SERPINB1, Leukocyte elastase inhibitor, Homo sapiens (entries 1 to 280 of 1123)

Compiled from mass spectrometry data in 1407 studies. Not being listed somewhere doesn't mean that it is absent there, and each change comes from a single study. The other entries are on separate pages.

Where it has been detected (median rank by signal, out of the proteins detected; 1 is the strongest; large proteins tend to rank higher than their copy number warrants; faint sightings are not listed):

• adipose tissue mast cells	no. 11 of 3000 (1 study)
• neutrophils	no. 14 of 2900 (5 studies, 10 to 160)
• low-density neutrophils	no. 15 of 3200 (1 study)
• skin mast cells	no. 18 of 2900 (1 study)
• vertebra	no. 34 of 5700 (1 study)
• AML blasts	no. 38 of 5800 (2 studies, 8 to 67)
• blood neutrophils	no. 31 of 3500 (10 studies, middle half 25 to 34)
• vertebra bone marrow	no. 42 of 5400 (1 study)
• vagina (microbial community with Homo sapiens)	no. 13 of 520 (1 study)
• uterine fluid	no. 31 of 2400 (1 study)
• peripheral blood leukocytes	no. 41 of 4100 (1 study)
• bone marrow leukemic blasts	no. 31 of 2200 (1 study)
• mobilized peripheral blood CD34+ cells	no. 61 of 8300 (1 study)
• intestinal epithelial cell monolayers	no. 52 of 5500 (1 study)
• ME-1 cells	no. 54 of 5800 (1 study)
• intestinal organoid monolayers (Homo sapiens with microbial community)	no. 58 of 6300 (1 study)
• CD34+ hematopoietic stem/progenitor cells	no. 64 of 7000 (1 study)
• jejunal enteroids	no. 63 of 6700 (1 study)
• pelvis	no. 58 of 5400 (1 study)
• leukemic stem/progenitor cells	no. 70 of 7800 (1 study)
• bone marrow	no. 56 of 3800 (2 studies, 28 to 83)
• vertebral bone marrow	no. 25 of 760 (1 study)
• CD34+ bone marrow cells	no. 59 of 4100 (1 study)
• ocular surface	no. 37 of 1600 (1 study)
• monocytes (Homo sapiens with Zika virus)	no. 50 of 2800 (1 study)
• skin organoid epidermis	no. 80 of 7100 (1 study)
• peripheral blood leukemia cells	no. 73 of 5600 (3 studies, 60 to 100)
• enteroids	no. 78 of 6300 (1 study)
• pelvis bone marrow	no. 73 of 5500 (1 study)
• T-ALL cells	no. 88 of 7500 (1 study)
• Kasumi-1 cells	no. 69 of 4500 (3 studies, 62 to 130)
• peripheral blood AML blasts	no. 85 of 5500 (1 study)
• tear fluid	no. 52 of 2100 (8 studies, middle half 36 to 71)
• skin-derived mast cells	no. 75 of 4100 (1 study)
• peripheral blood mononuclear cells	no. 92 of 5900 (5 studies, 67 to 500)
• esophageal epithelium	no. 60 of 2500 (1 study)
• bronchial epithelial cells (Homo sapiens with Severe acute respiratory syndrome coronavirus 2)	no. 88 of 5400 (1 study)
• patient-derived tumoroids	no. 100 of 6600 (1 study)
• monocytes	no. 66 of 2900 (4 studies, 42 to 120)
• tear fluid and conjunctival cells	no. 44 of 1100 (1 study)
• bronchial epithelial cells (Homo sapiens with Severe acute respiratory syndrome-related coronavirus)	no. 100 of 5400 (1 study)
• intermediate monocytes	no. 92 of 4100 (1 study)
• organotypic epidermis	no. 120 of 6700 (1 study)
• skull	no. 98 of 4200 (2 studies, 63 to 130)
• gingival crevicular fluid (Homo sapiens with microbial community)	no. 78 of 2500 (1 study)
• SW1463 cells	no. 160 of 8600 (1 study)
• OCI-AML5 cells	no. 130 of 5900 (1 study)
• esophagus	no. 92 of 2800 (6 studies, 23 to 590)
• epithelium overlying fibroblastic foci	no. 89 of 2500 (1 study)
• LS180 cells	no. 190 of 11000 (1 study)
• honeycomb cyst airway	no. 110 of 3500 (1 study)
• small airway	no. 93 of 2600 (1 study)
• low-grade serous ovarian cancer cells	no. 110 of 3400 (1 study)
• upper respiratory tract swabs (Homo sapiens with Severe acute respiratory syndrome coronavirus 2)	no. 64 of 1200 (1 study)
• alveoli	no. 70 of 1400 (1 study)
• blood platelets	no. 96 of 2600 (4 studies, 59 to 200)
• OE19 cells	no. 110 of 3200 (1 study)
• UT-7 cells	no. 150 of 5900 (1 study)
• LS1034 cells	no. 180 of 7900 (1 study)
• saliva (microbial community with Homo sapiens)	no. 68 of 1100 (1 study)
• platelets	no. 110 of 3100 (7 studies, 60 to 200)
• vertebral bone	no. 39 of 360 (1 study)
• colorectal cancer organoids	no. 140 of 4600 (4 studies, 120 to 190)
• PL-21 cells	no. 160 of 5700 (1 study)
• memory T cells	no. 160 of 5500 (1 study)
• mature monocyte-derived dendritic cells (Homo sapiens with human herpesvirus 1)	no. 130 of 3800 (1 study)
• monocyte-derived mature dendritic cells (Homo sapiens with Human alphaherpesvirus 1)	no. 140 of 3900 (1 study)
• monocyte-derived mature dendritic cells (Homo sapiens with Human alphaherpesvirus 2)	no. 140 of 3900 (1 study)
• pancreas	no. 130 of 3600 (6 studies, 120 to 350)
• dental calculus	no. 14 of 40 (3 studies, 14 to 23)
• mature monocyte-derived dendritic cells (Homo sapiens with human herpesvirus 2)	no. 140 of 3800 (1 study)
• dental calculus (microbial community with Homo sapiens)	no. 21 of 86 (6 studies, 12 to 50)
• cervix	no. 49 of 460 (1 study)
• Mono-Mac-6 cells	no. 180 of 6000 (1 study)
• naive T cells	no. 170 of 5400 (1 study)
• jejunal enterocytes	no. 190 of 6200 (1 study)
• mature monocyte-derived dendritic cells	no. 150 of 3800 (1 study)
• monocyte-derived mature dendritic cells	no. 150 of 3900 (1 study)
• anterior lens capsule	no. 180 of 5500 (1 study)
• CD4+CCR6+ T cells	no. 180 of 5000 (1 study)
• ileum	no. 150 of 3500 (1 study)
• prostate tumor orthograft (Homo sapiens with Mus musculus)	no. 140 of 3000 (1 study)
• KG-1a cells	no. 200 of 6000 (1 study)
• wound fluid	no. 70 of 750 (1 study)
• H441 cells	no. 220 of 7600 (3 studies, 190 to 830)
• SET-2 cells	no. 200 of 5900 (1 study)
• AsPC-1 cells	no. 170 of 4000 (3 studies, 130 to 270)
• EGI-1 cells	no. 210 of 5800 (1 study)
• GP2d cells	no. 220 of 6200 (1 study)
• pancreatic cancer cell lines	no. 160 of 3500 (1 study)
• jejunal mucosa	no. 220 of 6400 (1 study)
• nasal secretions	no. 100 of 1400 (1 study)
• MUTZ-3 cells	no. 180 of 4200 (1 study)
• pancreatic tumor	no. 200 of 5100 (4 studies, 170 to 230)
• induced regulatory T cells	no. 170 of 3500 (1 study)
• HPAF-II cells	no. 150 of 2700 (3 studies, 130 to 150)
• exocrine pancreas parenchyma	no. 140 of 2500 (1 study)
• MKN cells	no. 140 of 2200 (1 study)
• pancreatic tumor epithelium	no. 170 of 3200 (1 study)
• pleura	no. 220 of 5500 (1 study)
• air-liquid interface bronchial epithelial cultures (Homo sapiens with Rhinovirus C)	no. 130 of 1900 (1 study)
• saliva	no. 69 of 520 (17 studies, middle half 37 to 100)
• bronchoalveolar lavage fluid	no. 130 of 1800 (5 studies, 99 to 250)
• MM6 cells	no. 240 of 5900 (1 study)
• pancreatic islets	no. 220 of 4700 (3 studies, 57 to 440)
• synovial membrane	no. 280 of 7000 (1 study)
• sweat	no. 100 of 920 (2 studies, 96 to 100)
• liver metastasis	no. 280 of 7000 (1 study)
• monocyte-derived dendritic cells	no. 160 of 2100 (1 study)
• placenta barrier model	no. 290 of 7000 (1 study)
• metastatic pancreatic ductal adenocarcinoma tumor	no. 300 of 7000 (1 study)
• U937 cells	no. 270 of 5400 (6 studies, 160 to 520)
• sputum	no. 110 of 960 (5 studies, 13 to 190)
• C3A cells	no. 220 of 3400 (1 study)
• KM12SM cells	no. 310 of 6700 (1 study)
• gastric cancer cell lines	no. 330 of 7500 (1 study)
• surgical drain fluid	no. 160 of 1700 (1 study)
• Capan-2 cells	no. 190 of 2400 (3 studies, 170 to 300)
• monocyte-derived macrophages	no. 230 of 3400 (9 studies, middle half 200 to 270)
• leukocytes	no. 120 of 880 (1 study)
• naive B cells	no. 230 of 3300 (2 studies, 210 to 240)
• colorectal adenoma	no. 290 of 5200 (2 studies, 220 to 360)
• Panc 10.05 cells	no. 290 of 5500 (1 study)
• nasal epithelium ALI culture (Homo sapiens with Severe acute respiratory syndrome coronavirus 2)	no. 260 of 4300 (1 study)
• dental plaque (microbial community with Homo sapiens)	no. 200 of 2500 (1 study)
• NUGC cells	no. 190 of 2200 (1 study)
• acute myeloid leukemia cells	no. 270 of 4300 (1 study)
• AGS cells	no. 300 of 5300 (3 studies, 240 to 1000)
• SW1990 cells	no. 340 of 7000 (1 study)
• ascending colon	no. 200 of 2300 (1 study)
• CD3+ T cells	no. 230 of 3100 (1 study)
• NCM460 cells	no. 150 of 1300 (1 study)
• nasal epithelium ALI culture	no. 280 of 4300 (1 study)
• microglia	no. 360 of 7200 (1 study)
• lung tumor	no. 290 of 4700 (5 studies, 120 to 320)
• cartilage chondrocytes	no. 240 of 3100 (1 study)
• urothelial cells (Homo sapiens with BK polyomavirus)	no. 370 of 7500 (1 study)
• EOL-1 cells	no. 330 of 5900 (1 study)
• colon	no. 280 of 4300 (8 studies, middle half 240 to 350)
• intestinal organoids	no. 150 of 1200 (2 studies, 130 to 170)
• hepatocyte-like cells	no. 250 of 3300 (1 study)
• pancreatic stroma	no. 200 of 2000 (1 study)
• olfactory mucosa	no. 250 of 3300 (1 study)
• rectal cancer	no. 280 of 4000 (1 study)
• colon organoids	no. 250 of 3300 (3 studies, 83 to 370)
• PL45 cells	no. 220 of 2500 (1 study)
• intervertebral disc (Homo sapiens with Mycobacterium tuberculosis)	no. 160 of 1400 (1 study)
• HT-29 cells	no. 380 of 7100 (6 studies, 240 to 1700)
• urothelial tumor cells	no. 270 of 3700 (1 study)
• oral squamous cell carcinoma	no. 300 of 4600 (1 study)
• drain fluid	no. 170 of 1500 (1 study)
• LS174T cells	no. 310 of 4700 (2 studies, 180 to 430)
• urothelial cells	no. 390 of 7500 (1 study)
• conventional CD4+ T cells	no. 250 of 3000 (1 study)
• thrombus	no. 190 of 1800 (2 studies, 50 to 330)
• tumor interstitial fluid	no. 220 of 2200 (1 study)
• KM12C cells	no. 380 of 6800 (1 study)
• bronchial epithelial cells	no. 280 of 3600 (2 studies, 140 to 430)
• activated CD4+ T cells	no. 280 of 3400 (1 study)
• colorectal tumor	no. 300 of 4000 (5 studies, 170 to 540)
• feces	no. 120 of 610 (1 study)
• HCC1937 cells	no. 310 of 4100 (1 study)
• OCI cells	no. 260 of 2900 (1 study)
• OE33 cells	no. 330 of 4600 (2 studies, 320 to 340)
• skull bone marrow	no. 320 of 4300 (1 study)
• nasal mucosa	no. 310 of 4000 (1 study)
• spleen	no. 280 of 3200 (1 study)
• low-grade serous ovarian carcinoma cell lines	no. 360 of 5500 (1 study)
• KG-1 cells	no. 390 of 6000 (1 study)
• Calu-3 cells (Homo sapiens with Severe acute respiratory syndrome coronavirus 2)	no. 440 of 7400 (4 studies, 400 to 1100)
• luminal progenitor cells	no. 390 of 5800 (1 study)
• 3D intestinal model (Homo sapiens with Entamoeba histolytica)	no. 180 of 1200 (1 study)
• iPSC-derived macrophages	no. 350 of 4500 (4 studies, 270 to 2000)
• CD4+ T cells	no. 270 of 2700 (5 studies, 160 to 4200)
• mitral valve	no. 280 of 3000 (1 study)
• articular chondrocytes	no. 440 of 7200 (1 study)
• SNU-C5 cells (Homo sapiens with Escherichia coli)	no. 500 of 9100 (1 study)
• OKF6/TERT1 cells	no. 340 of 4100 (1 study)
• CD8+ T cells	no. 260 of 2400 (4 studies, 160 to 370)
• KM12L4a cells	no. 410 of 5600 (1 study)
• municipal wastewater influent (microbial community with Homo sapiens)	no. 510 of 9000 (1 study)
• exocrine pancreas	no. 410 of 5800 (2 studies, 180 to 640)
• intervertebral disc	no. 200 of 1400 (1 study)
• stratum corneum	no. 320 of 3500 (1 study)
• pancreatic ductal adenocarcinoma xenograft (Homo sapiens with Mus musculus)	no. 290 of 2800 (1 study)
• ovarian carcinoma	no. 370 of 4400 (1 study)
• stool	no. 110 of 370 (1 study)
• OCI-AML2 cells	no. 410 of 5200 (2 studies, 330 to 480)
• SKM-1 cells	no. 440 of 6000 (1 study)
• small intestine epithelium	no. 170 of 890 (1 study)
• head and neck squamous cell carcinoma tumor	no. 570 of 9200 (1 study)
• lung	no. 340 of 3200 (8 studies, middle half 250 to 360)
• macrophages	no. 360 of 3600 (2 studies, 130 to 590)
• lung alveoli	no. 240 of 1700 (1 study)
• choroid plexus organoids	no. 480 of 6300 (1 study)
• MOLM-13 cells	no. 420 of 4800 (4 studies, 260 to 1400)
• terminal ileum	no. 240 of 1500 (1 study)
• pancreatic tumor stroma	no. 270 of 1900 (1 study)
• ovarian tumor	no. 520 of 7300 (3 studies, 320 to 960)
• SNU-C5 cells	no. 550 of 8000 (1 study)
• urothelial tumoroids	no. 380 of 3800 (1 study)
• pancreatic ductal adenocarcinoma cells	no. 240 of 1400 (1 study)
• CFPAC-1 cells	no. 290 of 2200 (2 studies, 230 to 360)
• lung adenocarcinoma cells	no. 470 of 5600 (3 studies, 160 to 870)
• SW48 cells	no. 370 of 3400 (1 study)
• MEG-01 cells	no. 540 of 7300 (2 studies, 450 to 630)
• regulatory T cells	no. 350 of 3100 (1 study)
• colon goblet cells	no. 530 of 6800 (1 study)
• stool microbiome (microbial community with Homo sapiens)	no. 170 of 720 (1 study)
• PLB-985 cells	no. 500 of 5900 (1 study)
• A549 cells (Homo sapiens with Simian adenovirus Y25 with Severe acute respiratory syndrome coronavirus 2)	no. 520 of 6400 (1 study)
• buccal epithelial cells	no. 140 of 440 (1 study)
• proximal colon	no. 260 of 1600 (1 study)
• metastatic tumor	no. 300 of 2100 (1 study)
• KM12 cells	no. 490 of 5500 (2 studies, 460 to 520)
• distal colon	no. 260 of 1600 (1 study)
• chronic lymphocytic leukemia cells	no. 410 of 3800 (3 studies, 87 to 460)
• thyroid gland	no. 420 of 4000 (3 studies, 340 to 770)
• DLD-1 cells	no. 440 of 4200 (8 studies, middle half 370 to 490)
• colon mucosa	no. 410 of 3700 (4 studies, 190 to 520)
• transplanted colon organoids	no. 470 of 4700 (1 study)
• THP-1 cells (Homo sapiens with Mycobacterium marinum)	no. 380 of 3100 (1 study)
• iPSC-derived microglia	no. 480 of 4800 (4 studies, 250 to 730)
• NCI-H660 cells	no. 670 of 9500 (1 study)
• T cells	no. 430 of 3900 (6 studies, 190 to 890)
• MDA-MB-468 cells	no. 520 of 5600 (5 studies, 440 to 860)
• fibroblastic foci	no. 310 of 2000 (2 studies, 280 to 340)
• melanoma	no. 600 of 7300 (3 studies, 500 to 1000)
• OCI-AML3 cells	no. 460 of 4300 (3 studies, 440 to 630)
• CD4+ CAR-T cells	no. 510 of 5100 (1 study)
• sonicate fluid	no. 310 of 1900 (2 studies, 260 to 350)
• kidney stone	no. 140 of 400 (1 study)
• Huh7 cells (Homo sapiens with SARS coronavirus)	no. 580 of 6500 (1 study)
• carotid artery	no. 340 of 2200 (1 study)
• pancreatic neuroendocrine neoplasm	no. 610 of 7000 (1 study)
• testis	no. 560 of 5700 (1 study)
• A549 cells (Homo sapiens with Influenza A virus)	no. 620 of 7100 (4 studies, 410 to 1300)
• HCC827 cells	no. 500 of 4500 (2 studies, 220 to 780)
• urine	no. 270 of 1300 (10 studies, middle half 230 to 370)
• ileal surface epithelium	no. 240 of 1100 (1 study)
• A549 cells	no. 590 of 6100 (32 studies, middle half 420 to 770)
• thoracic aorta	no. 620 of 6800 (1 study)
• mural thrombus	no. 310 of 1700 (1 study)
• SCaBER cells	no. 550 of 5400 (1 study)
• HepaRG cells	no. 360 of 2200 (3 studies, 350 to 720)
• 3D intestinal model	no. 250 of 1100 (1 study)
• synovial fibroblasts	no. 580 of 6000 (1 study)
• SW620 cells	no. 540 of 5000 (6 studies, 330 to 700)
• oral squamous cell carcinoma tissue	no. 320 of 1700 (1 study)
• carotid atherosclerotic plaque	no. 430 of 3000 (2 studies, 400 to 460)
• glomeruli	no. 310 of 1600 (3 studies, 270 to 710)
• subcutaneous adipose tissue	no. 500 of 3900 (3 studies, 420 to 640)
• HEL92.1.7 cells	no. 620 of 5800 (1 study)
• AML cells	no. 630 of 5800 (4 studies, 27 to 3700)
• adrenal gland	no. 660 of 6300 (3 studies, 300 to 2400)
• ML-2 cells	no. 640 of 5800 (1 study)
• inner foreskin	no. 210 of 580 (1 study)
• outer foreskin	no. 210 of 600 (1 study)
• HEL cells	no. 640 of 5500 (1 study)
• lymph node	no. 390 of 2000 (1 study)
• NCI-H1568 cells	no. 730 of 7200 (1 study)
• lens	no. 260 of 880 (2 studies, 170 to 340)
• TT cells	no. 780 of 8100 (1 study)
• bronchoalveolar lavage fluid (Homo sapiens with Severe acute respiratory syndrome coronavirus 2)	no. 240 of 720 (1 study)
• lymphoma cell lines	no. 840 of 9100 (1 study)
• meningioma	no. 290 of 1100 (3 studies, 260 to 740)
• feces (microbial community with Homo sapiens)	no. 200 of 500 (4 studies, 30 to 940)
• Hep3B2.1-7 cells	no. 720 of 6600 (1 study)
• MDA-MB-231 cells	no. 600 of 4600 (36 studies, middle half 420 to 920)
• tumor	no. 710 of 6200 (1 study)
• B cells	no. 480 of 2900 (3 studies, 250 to 520)
• duodenum	no. 330 of 1300 (2 studies, 320 to 340)
• A549 cells (Homo sapiens with Severe acute respiratory syndrome coronavirus 2)	no. 580 of 4100 (4 studies, 400 to 720)
• temporal artery	no. 590 of 4200 (1 study)
• LOUCY cells	no. 550 of 3600 (1 study)
• MDA-MB-415 cells	no. 580 of 4000 (1 study)
• mammary xenograft tumor (Homo sapiens with Mus musculus)	no. 820 of 8100 (1 study)
• soleus muscle	no. 630 of 4700 (2 studies, 620 to 640)
• Caco-2 cells	no. 660 of 4900 (6 studies, 160 to 1000)
• infrarenal aorta	no. 460 of 2300 (1 study)